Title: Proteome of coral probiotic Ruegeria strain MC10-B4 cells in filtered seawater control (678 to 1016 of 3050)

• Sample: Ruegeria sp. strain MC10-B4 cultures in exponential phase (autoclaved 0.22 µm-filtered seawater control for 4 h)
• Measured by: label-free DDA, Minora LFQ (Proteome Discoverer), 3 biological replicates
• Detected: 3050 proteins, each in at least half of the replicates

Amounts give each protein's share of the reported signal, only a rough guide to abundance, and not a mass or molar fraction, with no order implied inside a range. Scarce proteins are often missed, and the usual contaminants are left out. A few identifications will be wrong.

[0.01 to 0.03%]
2-amino-3-ketobutyrate coenzyme A ligase (A5_00062); Aromatic-amino-acid aminotransferase (A5_00147); Orotidine 5'-phosphate decarboxylase (A5_00173); Ubiquinol-cytochrome c reductase iron-sulfur subunit (A5_00253); hypothetical protein (A5_00372); Thioredoxin (A5_00389); Chromosome-partitioning protein ParB (A5_00432); Protein GrpE (A5_00438); Chaperone protein DnaJ (A5_00468); hypothetical protein (A5_00515); AMP nucleosidase (A5_00530); hypothetical protein (A5_00559); Penicillin-insensitive murein endopeptidase (A5_00591); 30S ribosomal protein S15 (A5_00678).
Phosphoserine aminotransferase (A5_00722); D-3-phosphoglycerate dehydrogenase (A5_00723); Urocanate hydratase (A5_00731); Exodeoxyribonuclease III (A5_00811); Acetyl-CoA acetyltransferase (A5_00826); 50S ribosomal protein L24 (A5_00935); Adenylate kinase (A5_00947); 60 kDa chaperonin (A5_01482); Aspartate--tRNA(Asp/Asn) ligase (A5_01520); Inner membrane protein YbhL (A5_01602); hypothetical protein (A5_01856); Glycine--tRNA ligase beta subunit (A5_01927); Ketol-acid reductoisomerase (NADP(+)) (A5_01937); hypothetical protein (A5_01997).
Translation initiation factor IF-3 (A5_02173); Acryloyl-CoA reductase (NADH) (A5_02210); Ribosome-recycling factor (A5_02277); hypothetical protein (A5_02339); hypothetical protein (A5_02506); RNA polymerase-binding transcription factor DksA (A5_02645); Fructose-1,6-bisphosphatase class 2 (A5_02853); D-alanyl-D-alanine carboxypeptidase DacC (A5_03160); NADH-quinone oxidoreductase chain 3 (A5_03191); Acyl-CoA dehydrogenase, short-chain specific (A5_03213); Aspartyl/glutamyl-tRNA(Asn/Gln) amidotransferase subunit B (A5_03247); Phosphoenolpyruvate-dependent phosphotransferase system (A5_03323); hypothetical protein (A5_03363); Bifunctional protein FolD protein (A5_03373).
hypothetical protein (A5_03417); Ribosome-binding ATPase YchF (A5_03431); Energy-dependent translational throttle protein EttA (A5_03572); Dipeptidyl carboxypeptidase (A5_03600); hypothetical protein (A5_03621); Beta-barrel assembly-enhancing protease (A5_03691); Bifunctional aspartate aminotransferase and L-aspartate beta-decarboxylase (A5_04095); hypothetical protein (A5_04135); A5_04145; Inosine-5'-monophosphate dehydrogenase (A5_04169); hypothetical protein (B4_00054); Leucine--tRNA ligase (B4_00055); Exodeoxyribonuclease III (B4_00064); Ubiquinone hydroxylase UbiL (B4_00068).
hypothetical protein (B4_00073); 4-methylaminobutanoate oxidase (formaldehyde-forming) (B4_00085); hypothetical protein (B4_00105); hypothetical protein (B4_00158); hypothetical protein (B4_00159); Transcription termination/antitermination protein NusG (B4_00163); 50S ribosomal protein L10 (B4_00170); 30S ribosomal protein S7 (B4_00181); 30S ribosomal protein S17 (B4_00204); 50S ribosomal protein L30 (B4_00213); hypothetical protein (B4_00222); hypothetical protein (B4_00233); hypothetical protein (B4_00238); Polyprenol monophosphomannose synthase (B4_00242).
hypothetical protein (B4_00251); hypothetical protein (B4_00267); hypothetical protein (B4_00297); hypothetical protein (B4_00430); Histidine--tRNA ligase (B4_00432); hypothetical protein (B4_00524); sn-glycerol-3-phosphate import ATP-binding protein UgpC (B4_00555); hypothetical protein (B4_00614); Histidinol-phosphate aminotransferase (B4_00634); hypothetical protein (B4_00639); Hydroxyacylglutathione hydrolase (B4_00644); putative manganese-dependent inorganic pyrophosphatase (B4_00662); Small heat shock protein IbpA (B4_00674); Trans-2,3-dihydro-3-hydroxyanthranilate isomerase (B4_00676).
Thioredoxin reductase (B4_00682); hypothetical protein (B4_00696); Aspartate--tRNA(Asp/Asn) ligase (B4_00709); Aspartate--tRNA ligase (B4_00710); hypothetical protein (B4_00726); Disulfide-bond oxidoreductase YghU (B4_00733); hypothetical protein (B4_00734); UDP-N-acetyl-D-glucosamine 6-dehydrogenase (B4_00816); FAD:protein FMN transferase (B4_00821); 2,3-bisphosphoglycerate-independent phosphoglycerate mutase (B4_00824); Isopentenyl-diphosphate delta-isomerase (B4_00874); NAD-dependent methanol dehydrogenase (B4_00879); 6-phospho-beta-galactosidase (B4_00891); Maltose/maltodextrin import ATP-binding protein MalK (B4_00897).
hypothetical protein (B4_00920); UDP-4-amino-4-deoxy-L-arabinose--oxoglutarate aminotransferase (B4_00923); hypothetical protein (B4_00926); D-inositol-3-phosphate glycosyltransferase (B4_00943); hypothetical protein (B4_00949); hypothetical protein (B4_00973); hypothetical protein (B4_00984); Histidinol-phosphatase (B4_01013); hypothetical protein (B4_01086); hypothetical protein (B4_01092); UDP-N-acetylmuramoyl-tripeptide--D-alanyl-D- alanine ligase (B4_01110); UDP-N-acetylmuramoylalanine--D-glutamate ligase (B4_01113); D-alanine--D-alanine ligase B (B4_01123); Membrane protein insertase YidC (B4_01159).
Elongation factor P (B4_01273); DNA gyrase subunit B (B4_01282); Aspartate/prephenate aminotransferase (B4_01286); hypothetical protein (B4_01309); Poly(3-hydroxyalkanoate) polymerase subunit PhaC (B4_01312); Gamma-glutamylputrescine synthetase PuuA (B4_01317); hypothetical protein (B4_01332); Malate synthase G (B4_01352); Acetyl-/propionyl-coenzyme A carboxylase alpha chain (B4_01419); NADH-quinone oxidoreductase subunit I (B4_01439); Ribonuclease J (B4_01448); V-type sodium ATPase catalytic subunit A (B4_01531); CTP synthase (B4_01578); CRP-like cAMP-activated global transcriptional regulator (B4_01601).
putative 2-ketoarginine decarboxylase AruI (B4_01624); Glycine--tRNA ligase alpha subunit (B4_01626); Phosphoglucosamine mutase (B4_01636); hypothetical protein (B4_01661); Cytochrome c551 peroxidase (B4_01670); hypothetical protein (B4_01676); RNA polymerase-binding transcription factor CarD (B4_01679); hypothetical protein (B4_01688); hypothetical protein (B4_01726); Inner membrane protein YiaV (B4_01732); Tuberculostearic acid methyltransferase UfaA1 (B4_01784); Homoserine O-acetyltransferase (B4_01807); hypothetical protein (B4_01808); Dihydroorotase (B4_01827).
Flavodoxin/ferredoxin--NADP reductase (B4_01843); UvrABC system protein A (B4_01873); Acryloyl-CoA reductase (NADH) (B4_01876); Phosphopantetheine adenylyltransferase (B4_01885); hypothetical protein (B4_01903); hypothetical protein (B4_01935); DNA ligase (B4_01970); putative enoyl-CoA hydratase echA8 (B4_01981); hypothetical protein (B4_01983); hypothetical protein (B4_02000); Gamma-glutamyl phosphate reductase (B4_02011); 2,5-dichloro-2,5-cyclohexadiene-1,4-diol dehydrogenase (B4_02028); Guanylate kinase (B4_02039); Phospho-2-dehydro-3-deoxyheptonate aldolase (B4_02042).
hypothetical protein (B4_02043); hypothetical protein (B4_02054); hypothetical protein (B4_02067); hypothetical protein (B4_02068); HTH-type transcriptional regulator IscR (B4_02073); hypothetical protein (B4_02112); Universal stress protein F (B4_02113); hypothetical protein (B4_02150); Aspartate aminotransferase (B4_02154); Anthranilate synthase component 1 (B4_02156); hypothetical protein (B4_02157); Glucose-6-phosphate 1-dehydrogenase (B4_02188); Pseudouridine-5'-phosphate glycosidase (B4_02200); DNA-binding transcriptional regulator NtrC (B4_02231).
Alanine racemase, biosynthetic (B4_02242); DNA repair protein RadA (B4_02247); Amidophosphoribosyltransferase (B4_02250); ATP-dependent RNA helicase RhlE (B4_02270); hypothetical protein (B4_02371); dCTP deaminase, dUMP-forming (B4_02373); Aspartate aminotransferase (B4_02427); 4-hydroxy-3-methylbut-2-en-1-yl diphosphate synthase (flavodoxin) (B4_02431); hypothetical protein (B4_02437); Putative peroxiredoxin bcp (B4_02443); hypothetical protein (B4_02545); Multidrug resistance protein MdtA (B4_02546); 2-(hydroxymethyl)glutarate dehydrogenase (B4_02575); Precorrin-8X methylmutase (B4_02581).
Glucans biosynthesis protein G (B4_02599); hypothetical protein (B4_02644); Acetyl-coenzyme A synthetase (B4_02648); Acylamidase (B4_02649); hypothetical protein (B4_02705); ATP-dependent Clp protease proteolytic subunit (B4_02708); Elongation factor 4 (B4_02719); Succinylornithine transaminase/acetylornithine aminotransferase (B4_02743); Phosphogluconate dehydratase (B4_02759); Glucose-6-phosphate 1-dehydrogenase (B4_02761); putative succinyl-CoA:3-ketoacid coenzyme A transferase subunit A (B4_02799); hypothetical protein (B4_02804); hypothetical protein (B4_02814); Bifunctional protein FolD protein (B4_02820).
Cell division coordinator CpoB (B4_02827); hypothetical protein (B4_02880); Heme oxygenase (staphylobilin-producing) (B4_02887); 3-hydroxydecanoyl-[acyl-carrier-protein] dehydratase (B4_02915); Pyrethroid hydrolase (B4_02924); Periplasmic alpha-galactoside-binding protein (B4_02939); Alpha-D-ribose 1-methylphosphonate 5-triphosphate diphosphatase (B4_02951); hypothetical protein (B4_02952); 2,3,4,5-tetrahydropyridine-2,6-dicarboxylate N-acetyltransferase (B4_02962); Phosphate-import ATP-binding protein PhnC (B4_02966); Cobalamin adenosyltransferase (B4_02977); Phosphoenolpyruvate carboxykinase (ATP) (B4_02991); Signal peptidase I (B4_03005); 4-hydroxy-3-methylbut-2-enyl diphosphate reductase (B4_03017).
Cystathionine beta-lyase PatB (B4_03029); Signal recognition particle 54 kDa protein (B4_03067); hypothetical protein (B4_03071); hypothetical protein (B4_03077); hypothetical protein (B4_03078); Iron-sulfur cluster carrier protein (B4_03085); hypothetical protein (B4_03090); Amino-acid carrier protein AlsT (B4_03105); Acetyl-coenzyme A carboxylase carboxyl transferase subunit alpha (B4_03121); Chorismate synthase (B4_03177); Corrinoid adenosyltransferase (B4_03180); hypothetical protein (B4_03216); hypothetical protein (B4_03228); hypothetical protein (B4_03232).
Histidinol dehydrogenase (B4_03292); hypothetical protein (B4_03305); hypothetical protein (B4_03314); Protein YiiM (B4_03338); Carbon monoxide dehydrogenase large chain (B4_03400); Carbon monoxide dehydrogenase medium chain (B4_03402); hypothetical protein (B4_03408); hypothetical protein (B4_03442); hypothetical protein (B4_03450); hypothetical protein (B4_03476); Inositol 2-dehydrogenase (B4_03477); putative zinc protease (B4_03493); hypothetical protein (B4_03494); Bifunctional purine biosynthesis protein PurH (B4_03497).
Bifunctional transcriptional activator/DNA repair enzyme Ada (B4_03548); Ribokinase (B4_03553); hypothetical protein (B4_03566); hypothetical protein (B4_03568); HTH-type transcriptional regulator PrtR (B4_03591); Heme-binding protein A (B4_03610); hypothetical protein (B4_03630); Lactate-binding periplasmic protein (B4_03634); Small-conductance mechanosensitive channel (B4_03709); Disulfide-bond oxidoreductase YfcG (B4_03710); Glutamate--cysteine ligase EgtA (B4_03718); Peptidoglycan-associated lipoprotein (B4_03723); 3-oxoacyl-[acyl-carrier-protein] reductase FabG (B4_03733); hypothetical protein (B4_03735).
Porphobilinogen deaminase (B4_03741); cGAMP-activated phospholipase (B4_03770); hypothetical protein (B4_03774); Mrr restriction system protein (B4_03789); hypothetical protein (B4_03802); Phthiocerol synthesis polyketide synthase type I PpsC (B4_03803); Aspartate carbamoyltransferase (B4_03814); hypothetical protein (B4_03833); hypothetical protein (B4_03847); Beta-barrel assembly-enhancing protease (B4_03848); Octaprenyl diphosphate synthase (B4_03850); (3S)-malyl-CoA thioesterase (B4_03901); Succinate dehydrogenase iron-sulfur subunit (B4_03912); Purine nucleoside phosphorylase DeoD-type (B4_03914).
hypothetical protein (B4_03926); Fe/S biogenesis protein NfuA (B4_03934); Branched-chain-amino-acid aminotransferase (B4_03937); Tryptophan--tRNA ligase (B4_03939); Coenzyme A biosynthesis bifunctional protein CoaBC (B4_03955); hypothetical protein (B4_03974); hypothetical protein (B4_04058); hypothetical protein (B4_04077); hypothetical protein (B4_04079); hypothetical protein (B4_04138); hypothetical protein (B4_04164); hypothetical protein (B4_04174); Decarbamoylnovobiocin carbamoyltransferase (B4_04263); hypothetical protein (B4_04269).
GDP-L-fucose synthase (B4_04289); Lipopolysaccharide assembly protein B (B4_04326); hypothetical protein (B4_04334); Leucine dehydrogenase (B4_04343); 8-amino-3,8-dideoxy-manno-octulosonate cytidylyltransferase (B4_04382); Ribonuclease PH (B4_04420); Thioredoxin (B4_04450); N-acetylmuramate/N-acetylglucosamine kinase (B4_04457); hypothetical protein (B4_04481); Periplasmic nitrate reductase (B4_04483); FtsZ-localized protein A (B4_04503); AMP nucleosidase (B4_04513); Adenine deaminase (B4_04514); Carnitinyl-CoA dehydratase (B4_04523).
Vitamin B12 import ATP-binding protein BtuD (B4_04541); D-amino acid dehydrogenase 1 (B4_04562); 4-hydroxy-tetrahydrodipicolinate synthase (B4_04564); Copper-binding lipoprotein NosL (B4_04596); Lysine 6-dehydrogenase (B4_04626); 3-mercaptopyruvate sulfurtransferase (B4_04634); 3-isopropylmalate dehydratase small subunit 1 (B4_04645); hypothetical protein (B4_04664); Proline iminopeptidase (B4_04712); L-threonine 3-dehydrogenase (B4_04722); 30S ribosomal protein S20 (B4_04732); DNA gyrase subunit B (B4_04739); Orotidine 5'-phosphate decarboxylase (B4_04754); Spermidine/putrescine import ATP-binding protein PotA (B4_04766).
DNA polymerase I (B4_04785); hypothetical protein (B4_04793); Glycerol kinase (B4_04815); Solute-binding protein (B4_04851); Long-chain-fatty-acid--CoA ligase (B4_04862); hypothetical protein (B4_04869); Curved DNA-binding protein (B4_04876); hypothetical protein (B4_04879); Phenylserine dehydratase (B4_04880); hypothetical protein (B4_04913); hypothetical protein (B4_04926); hypothetical protein (B4_04954); hypothetical protein (B4_05037); Trans-acting regulatory protein HvrA (B4_05046).
hypothetical protein (B4_05128); hypothetical protein (B4_05212); hypothetical protein (B4_05344); hypothetical protein (BG7_00323); Glutathione-binding protein GsiB (BG7_00773); hypothetical protein (BG7_01217); Cold shock protein CspA (BG7_01582); hypothetical protein (BG7_01617); 2-amino-3-ketobutyrate coenzyme A ligase (BG7_02022); Dihydroxy-acid dehydratase (BG7_02099); 30S ribosomal protein S15 (BG7_02454); hypothetical protein (BG7_02659); Succinate-semialdehyde dehydrogenase (BG7_03126); Acylamidase (BG7_03181).
hypothetical protein (BG7_03210); putative oxidoreductase (BG7_03479); Pseudouridine-5'-phosphate glycosidase (BG7_03592).